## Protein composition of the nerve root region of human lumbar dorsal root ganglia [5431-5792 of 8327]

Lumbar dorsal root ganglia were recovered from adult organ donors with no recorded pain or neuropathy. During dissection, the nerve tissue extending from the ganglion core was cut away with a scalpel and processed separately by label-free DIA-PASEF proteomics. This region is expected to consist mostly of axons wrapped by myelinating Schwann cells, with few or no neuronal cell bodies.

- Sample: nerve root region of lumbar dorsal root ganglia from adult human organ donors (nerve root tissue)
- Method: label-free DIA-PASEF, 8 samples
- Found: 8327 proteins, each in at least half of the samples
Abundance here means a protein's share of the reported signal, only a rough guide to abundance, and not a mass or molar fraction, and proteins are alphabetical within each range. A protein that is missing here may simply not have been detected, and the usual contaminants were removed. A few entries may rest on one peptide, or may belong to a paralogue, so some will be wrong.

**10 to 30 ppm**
gene_name	name
ABCB10	ATP-binding cassette sub-family B member 10, mitochondrial
ABCC5	ATP-binding cassette sub-family C member 5
ABCD1	ATP-binding cassette sub-family D member 1
ACAD11	Acyl-CoA dehydrogenase family member 11
ACOX2	Peroxisomal acyl-coenzyme A oxidase 2
ACVR1	Activin receptor type-1
ADAM15	Disintegrin and metalloproteinase domain-containing protein 15
ADAMTS2	A disintegrin and metalloproteinase with thrombospondin motifs 2
ADCY5	Adenylate cyclase type 5
ADNP	Activity-dependent neuroprotector homeobox protein
AKAP1	A-kinase anchor protein 1, mitochondrial
AKAP9	A-kinase anchor protein 9
AKT1S1	Proline-rich AKT1 substrate 1
ALG6	Dolichyl pyrophosphate Man9GlcNAc2 alpha-1,3-glucosyltransferase
ALS2	Alsin
AMN1	Protein AMN1 homolog
ANKRD13D	Ankyrin repeat domain-containing protein 13D
ANKRD40	Ankyrin repeat domain-containing protein 40
ANKRD44	Serine/threonine-protein phosphatase 6 regulatory ankyrin repeat subunit B
ANKRD52	Serine/threonine-protein phosphatase 6 regulatory ankyrin repeat subunit C
AP3M2	AP-3 complex subunit mu-2
APOBR	Apolipoprotein B receptor
ARHGAP25	Rho GTPase-activating protein 25
ARHGEF10L	Rho guanine nucleotide exchange factor 10-like protein
ARHGEF4	Rho guanine nucleotide exchange factor 4
ARID4B	AT-rich interactive domain-containing protein 4B
ARPP19	cAMP-regulated phosphoprotein 19
ATF7IP	Activating transcription factor 7-interacting protein 1
ATG101	Autophagy-related protein 101
ATG9A	Autophagy-related protein 9A
ATP2A3	Sarcoplasmic/endoplasmic reticulum calcium ATPase 3
ATP5MJ	ATP synthase F(0) complex subunit j, mitochondrial
ATRAID	All-trans retinoic acid-induced differentiation factor
BBS2	BBSome complex member BBS2
BCAN	Brevican core protein
BCCIP	BRCA2 and CDKN1A-interacting protein
BCHE	Cholinesterase
BCKDHB	2-oxoisovalerate dehydrogenase subunit beta, mitochondrial
BIRC2	Baculoviral IAP repeat-containing protein 2
BIRC6	Dual E2 ubiquitin-conjugating enzyme/E3 ubiquitin-protein ligase BIRC6
BMP3	Bone morphogenetic protein 3
BRAT1	Integrator complex assembly factor BRAT1
BTN3A1	Butyrophilin subfamily 3 member A1
BYSL	Bystin
C17orf75	Protein Njmu-R1
C8orf82	UPF0598 protein C8orf82
CACNB3	Voltage-dependent L-type calcium channel subunit beta-3
CADPS2	Calcium-dependent secretion activator 2
CALCOCO2	Calcium-binding and coiled-coil domain-containing protein 2
CALHM2	Calcium homeostasis modulator protein 2
CAPRIN2	Caprin-2
CARMIL1	F-actin-uncapping protein LRRC16A
CASP4	Caspase-4
CASP7	Caspase-7
CATIP	Ciliogenesis-associated TTC17-interacting protein
CCDC134	Coiled-coil domain-containing protein 134
CD33	Myeloid cell surface antigen CD33
CDC123	Translation initiation factor eIF2 assembly protein
CDC23	Cell division cycle protein 23 homolog
CDC40	Pre-mRNA-processing factor 17
CDKAL1	Threonylcarbamoyladenosine tRNA methylthiotransferase
CDKN2C	Cyclin-dependent kinase 4 inhibitor C
CENPC	Centromere protein C
CENPV	Centromere protein V
CEP41	Centrosomal protein of 41 kDa
CHIC2	Cysteine-rich hydrophobic domain-containing protein 2
CIB1	Calcium and integrin-binding protein 1
CLDN5	Claudin-5
CLEC1A	C-type lectin domain family 1 member A
CLGN	Calmegin
CMTM4	CKLF-like MARVEL transmembrane domain-containing protein 4
CNDP1	Beta-Ala-His dipeptidase
CNOT2	CCR4-NOT transcription complex subunit 2
CNTN4	Contactin-4
COG3	Conserved oligomeric Golgi complex subunit 3
COMMD8	COMM domain-containing protein 8
CORO6	Coronin-6
COX15	Heme A synthase COX15
CPD	Carboxypeptidase D
CPSF3	Cleavage and polyadenylation specificity factor subunit 3
CTDP1	RNA polymerase II subunit A C-terminal domain phosphatase
CTIF	CBP80/20-dependent translation initiation factor
CUEDC2	CUE domain-containing protein 2
DAGLB	Diacylglycerol lipase-beta
DDR1	Epithelial discoidin domain-containing receptor 1
DDX54	ATP-dependent RNA helicase DDX54
DDX56	Probable ATP-dependent RNA helicase DDX56
DEGS1	Sphingolipid delta(4)-desaturase DES1
DGKE	Diacylglycerol kinase epsilon
DLG2	Disks large homolog 2
DLG3	Disks large homolog 3
DPP10	Inactive dipeptidyl peptidase 10
DUSP12	Dual specificity protein phosphatase 12
DVL2	Segment polarity protein dishevelled homolog DVL-2
DVL3	Segment polarity protein dishevelled homolog DVL-3
DYM	Dymeclin
DYNLT1	Dynein light chain Tctex-type 1
ECSIT	Evolutionarily conserved signaling intermediate in Toll pathway, mitochondrial
EDC3	Enhancer of mRNA-decapping protein 3
EDEM3	ER degradation-enhancing alpha-mannosidase-like protein 3
EHHADH	Peroxisomal bifunctional enzyme
EIF2AK4	eIF-2-alpha kinase GCN2
EPHA4	Ephrin type-A receptor 4
EPM2A	
ERFL	ETS domain-containing transcription factor ERF-like
ERMN	Ermin
EXOG	Nuclease EXOG, mitochondrial
F13B	Coagulation factor XIII B chain
FAM118B	Protein FAM118B
FAM219B	Protein FAM219B
FAM8A1	Protein FAM8A1
FAM98C	Protein FAM98C
FBXL20	F-box/LRR-repeat protein 20
FGF13	Fibroblast growth factor 13
FGFR1	Fibroblast growth factor receptor 1
FOXK2	Forkhead box protein K2
FOXO6	Forkhead box protein O6
FRMD6	FERM domain-containing protein 6
GAR1	H/ACA ribonucleoprotein complex subunit 1
GLE1	mRNA export factor GLE1
GLUD2	Glutamate dehydrogenase 2, mitochondrial
GOLPH3L	Golgi phosphoprotein 3-like
GOSR1	Golgi SNAP receptor complex member 1
GPAT3	Glycerol-3-phosphate acyltransferase 3
GPR37L1	G-protein coupled receptor 37-like 1
GRB10	Growth factor receptor-bound protein 10
GRIK3	Glutamate receptor ionotropic, kainate 3
GRK6	G protein-coupled receptor kinase 6
GSTM4	Glutathione S-transferase Mu 4
GTF3C1	General transcription factor 3C polypeptide 1
GTF3C2	General transcription factor 3C polypeptide 2
GTF3C4	General transcription factor 3C polypeptide 4
GUCY1B1	Guanylate cyclase soluble subunit beta-1
HAT1	Histone acetyltransferase type B catalytic subunit
HGFAC	Hepatocyte growth factor activator serine protease
HIP1R	Huntingtin-interacting protein 1-related protein
HSD17B7	3-keto-steroid reductase/17-beta-hydroxysteroid dehydrogenase 7
IFT140	Intraflagellar transport protein 140 homolog
IGFBP4	Insulin-like growth factor-binding protein 4
IGHV1-3	Immunoglobulin heavy variable 1-3
IGHV3-64	Immunoglobulin heavy variable 3-64
IGKV1D-16	Immunoglobulin kappa variable 1D-16
IGLV4-60	Immunoglobulin lambda variable 4-60
IGSF1	Immunoglobulin superfamily member 1
IL1RAPL1	Interleukin-1 receptor accessory protein-like 1
ILKAP	Integrin-linked kinase-associated serine/threonine phosphatase 2C
IMPA2	Inositol monophosphatase 2
INTS10	Integrator complex subunit 10
INTS11	Integrator complex subunit 11
IP6K1	Inositol hexakisphosphate kinase 1
IPO13	Importin-13
ISCA1	Iron-sulfur cluster assembly 1 homolog, mitochondrial
ISCA2	Iron-sulfur cluster assembly 2 homolog, mitochondrial
ITGA10	Integrin alpha-10
KAZN	Kazrin
KBTBD3	Kelch repeat and BTB domain-containing protein 3
KIF1C	Kinesin-like protein KIF1C
KIFAP3	Kinesin-associated protein 3
KMT2B	Histone-lysine N-methyltransferase 2B
LAGE3	EKC/KEOPS complex subunit LAGE3
LCN2	Neutrophil gelatinase-associated lipocalin
LEO1	RNA polymerase-associated protein LEO1
LIMK1	LIM domain kinase 1
LMBRD2	G-protein coupled receptor-associated protein LMBRD2
LPCAT4	Lysophospholipid acyltransferase LPCAT4
LPXN	Leupaxin
LRCH3	DISP complex protein LRCH3
LRRC17	Leucine-rich repeat-containing protein 17
LYRM9	LYR motif-containing protein 9
LZTS1	Leucine zipper putative tumor suppressor 1
MAP3K15	Mitogen-activated protein kinase kinase kinase 15
MAP3K5	Mitogen-activated protein kinase kinase kinase 5
MAP3K6	Mitogen-activated protein kinase kinase kinase 6
MASP2	Mannan-binding lectin serine protease 2
MCM2	DNA replication licensing factor MCM2
MCM3AP	Germinal-center associated nuclear protein
MCM5	DNA replication licensing factor MCM5
MED20	Mediator of RNA polymerase II transcription subunit 20
METTL14	N(6)-adenosine-methyltransferase non-catalytic subunit METTL14
MFN1	Mitofusin-1
MOB3C	MOB kinase activator 3C
MOV10	Helicase MOV-10
MPC1	Mitochondrial pyruvate carrier 1
MPHOSPH8	M-phase phosphoprotein 8
MRGBP	MRG/MORF4L-binding protein
MRPL2	Large ribosomal subunit protein uL2m
MRPL4	Large ribosomal subunit protein uL4m
MRPL45	Large ribosomal subunit protein mL45
MRPL48	Large ribosomal subunit protein mL48
MRPL53	Large ribosomal subunit protein mL53
MRPS18A	Large ribosomal subunit protein mL66
MRPS18B	Small ribosomal subunit protein mS40
MRPS34	Small ribosomal subunit protein mS34
MRPS5	Small ribosomal subunit protein uS5m
MTUS2	Microtubule-associated tumor suppressor candidate 2
MYL3	Myosin light chain 3
MYO5C	Unconventional myosin-Vc
MYO9A	Unconventional myosin-IXa
NAA30	N-alpha-acetyltransferase 30
NAB2	NGFI-A-binding protein 2
NADSYN1	Glutamine-dependent NAD(+) synthetase
NARS2	Asparaginyl-tRNA synthetase
NAV1	Neuron navigator 1
NCBP3	Nuclear cap-binding protein subunit 3
NCF1C	Putative neutrophil cytosol factor 1C
NDUFAF1	Complex I intermediate-associated protein 30, mitochondrial
NFKBIB	NF-kappa-B inhibitor beta
NGDN	Neuroguidin
NHSL2	NHS-like protein 2
NLGN4X	Neuroligin-4, X-linked
NMNAT3	Nicotinamide/nicotinic acid mononucleotide adenylyltransferase 3
NMT2	Glycylpeptide N-tetradecanoyltransferase 2
NOC2L	Nucleolar complex protein 2 homolog
NOP16	Nucleolar protein 16
NOVA1	RNA-binding protein Nova-1
NR2C2AP	Nuclear receptor 2C2-associated protein
NR3C1	Glucocorticoid receptor
NTMT1	N-terminal Xaa-Pro-Lys N-methyltransferase 1
NTRK3	NT-3 growth factor receptor
NUB1	NEDD8 ultimate buster 1
NUFIP2	FMR1-interacting protein NUFIP2
OLFM1	Noelin
OSMR	Oncostatin-M-specific receptor subunit beta
OSTM1	Osteopetrosis-associated transmembrane protein 1
OTUD7A	OTU domain-containing protein 7A
OTULINL	Inactive ubiquitin thioesterase OTULINL
P4HA2	Prolyl 4-hydroxylase subunit alpha-2
P4HTM	Transmembrane prolyl 4-hydroxylase
PAAF1	Proteasomal ATPase-associated factor 1
PARP10	Protein mono-ADP-ribosyltransferase PARP10
PATL1	Protein PAT1 homolog 1
PCDHGC3	Protocadherin gamma-C3
PCIF1	mRNA (2'-O-methyladenosine-N(6)-)-methyltransferase
PDE4DIP	Myomegalin
PEAK1	Inactive tyrosine-protein kinase PEAK1
PFDN6	Prefoldin subunit 6
PHACTR2	Phosphatase and actin regulator 2
PHAF1	Phagosome assembly factor 1
PHF6	PHD finger protein 6
PHLDB2	Pleckstrin homology-like domain family B member 2
PIEZO1	Piezo-type mechanosensitive ion channel component 1
PIGO	GPI ethanolamine phosphate transferase 3, catalytic subunit
PIH1D1	PIH1 domain-containing protein 1
PIP5KL1	Phosphatidylinositol 4-phosphate 5-kinase-like protein 1
PLA2G15	Lysosomal phospholipase A and acyltransferase
PLCH1	1-phosphatidylinositol 4,5-bisphosphate phosphodiesterase eta-1
PLIN2	Perilipin-2
POGZ	Pogo transposable element with ZNF domain
POLB	DNA polymerase beta
POLR2I	DNA-directed RNA polymerase II subunit RPB9
POLR3C	DNA-directed RNA polymerase III subunit RPC3
POLR3F	DNA-directed RNA polymerase III subunit RPC6
POMT2	Protein O-mannosyl-transferase 2
PPFIA3	Liprin-alpha-3
PPM1K	Protein phosphatase Mn(2+)-dependent 1K
PPP1R3F	Protein phosphatase 1 regulatory subunit 3F
PPP2R5A	Serine/threonine-protein phosphatase 2A 56 kDa regulatory subunit alpha isoform
PPP4R2	Serine/threonine-protein phosphatase 4 regulatory subunit 2
PRKAB1	5'-AMP-activated protein kinase subunit beta-1
PRKAR1B	cAMP-dependent protein kinase type I-beta regulatory subunit
PROC	Vitamin K-dependent protein C
PRPF38B	Pre-mRNA-splicing factor 38B
PRPF39	Pre-mRNA-processing factor 39
PSEN1	Presenilin-1
PTP4A2	Protein tyrosine phosphatase type IVA 2
PTPRU	Receptor-type tyrosine-protein phosphatase U
PTRHD1	Putative peptidyl-tRNA hydrolase PTRHD1
PUM2	Pumilio homolog 2
RABEPK	Rab9 effector protein with kelch motifs
RAPGEF1	Rap guanine nucleotide exchange factor 1
RBKS	Ribokinase
RBPJ	Recombining binding protein suppressor of hairless
RBPMS	RNA-binding protein with multiple splicing
RFC5	Replication factor C subunit 5
RGL2	Ral guanine nucleotide dissociation stimulator-like 2
RIN3	Ras and Rab interactor 3
RMDN2	Regulator of microtubule dynamics protein 2
RMND1	Required for meiotic nuclear division protein 1 homolog
RNF32	RING finger protein 32
RPP30	Ribonuclease P protein subunit p30
RPS6KA4	Ribosomal protein S6 kinase alpha-4
SAP30BP	SAP30-binding protein
SCARB1	Scavenger receptor class B member 1
SCLY	Selenocysteine lyase
SCO2	Protein SCO2 homolog, mitochondrial
SEC22A	Vesicle-trafficking protein SEC22a
SELENOH	Selenoprotein H
SEMA4B	Semaphorin-4B
SFXN5	Sideroflexin-5
SH3BP4	SH3 domain-binding protein 4
SHBG	Sex hormone-binding globulin
SIPA1L1	Signal-induced proliferation-associated 1-like protein 1
SIPA1L2	Signal-induced proliferation-associated 1-like protein 2
SLC4A4	Electrogenic sodium bicarbonate cotransporter 1
SLC66A3	Solute carrier family 66 member 3
SLC7A1	High affinity cationic amino acid transporter 1
SLC9A6	Sodium/hydrogen exchanger 6
SLC9A7	Sodium/hydrogen exchanger 7
SMAP	Small acidic protein
SMARCB1	SWI/SNF-related matrix-associated actin-dependent regulator of chromatin subfamily B member 1
SMC2	Structural maintenance of chromosomes protein 2
SMG8	Nonsense-mediated mRNA decay factor SMG8
SMYD3	Histone-lysine N-methyltransferase SMYD3
SNAPIN	SNARE-associated protein Snapin
SNX30	Sorting nexin-30
SOAT1	Sterol O-acyltransferase 1
SPAST	Spastin
SPHK2	Sphingosine kinase 2
SRF	Serum response factor
SRGAP3	SLIT-ROBO Rho GTPase-activating protein 3
STMN3	Stathmin-3
STX18	Syntaxin-18
STXBP5	Syntaxin-binding protein 5
SUMO3	Small ubiquitin-related modifier 3
SYTL2	Synaptotagmin-like protein 2
TAPBPL	Tapasin-related protein
TBL1X	F-box-like/WD repeat-containing protein TBL1X
TECPR1	Tectonin beta-propeller repeat-containing protein 1
THG1L	Probable tRNA(His) guanylyltransferase
TIAM1	Rho guanine nucleotide exchange factor TIAM1
TIMM17B	Mitochondrial import inner membrane translocase subunit Tim17-B
TIMP2	Metalloproteinase inhibitor 2
TMBIM6	Bax inhibitor 1
TMEM176B	Transmembrane protein 176B
TMEM181	Transmembrane protein 181
TMEM259	Membralin
TMEM63B	Mechanosensitive cation channel TMEM63B
TOR1B	Torsin-1B
TPBG	Trophoblast glycoprotein
TPCN1	Two pore channel protein 1
TPRKB	EKC/KEOPS complex subunit TPRKB
TRAF6	TNF receptor-associated factor 6
TRAPPC11	Trafficking protein particle complex subunit 11
TREX1	Three-prime repair exonuclease 1
TRMT1	tRNA (guanine(26)-N(2))-dimethyltransferase
TSPAN6	Tetraspanin-6
TTC19	Tetratricopeptide repeat protein 19, mitochondrial
TTC5	Tetratricopeptide repeat protein 5
TTYH1	Protein tweety homolog 1
TTYH2	Protein tweety homolog 2
TYW5	tRNA wybutosine-synthesizing protein 5
UBR3	E3 ubiquitin-protein ligase UBR3
UBR7	Putative E3 ubiquitin-protein ligase UBR7
ULK3	Serine/threonine-protein kinase ULK3
UPF3B	Regulator of nonsense transcripts 3B
USP16	Ubiquitin carboxyl-terminal hydrolase 16
USP53	Ubiquitin carboxyl-terminal hydrolase 53
UTP4	U3 small nucleolar RNA-associated protein 4 homolog
VAV2	Guanine nucleotide exchange factor VAV2
VSIR	V-type immunoglobulin domain-containing suppressor of T-cell activation
WDFY3	WD repeat and FYVE domain-containing protein 3
WDR3	WD repeat-containing protein 3
WDR74	WD repeat-containing protein 74
WIPF1	WAS/WASL-interacting protein family member 1
WWC3	Protein WWC3
XPO5	Exportin-5
XYLB	Xylulose kinase
YRDC	Threonylcarbamoyl-AMP synthase
ZC3H7B	Zinc finger CCCH domain-containing protein 7B
ZFYVE27	Protrudin
ZMAT2	Zinc finger matrin-type protein 2
ZNF423	Zinc finger protein 423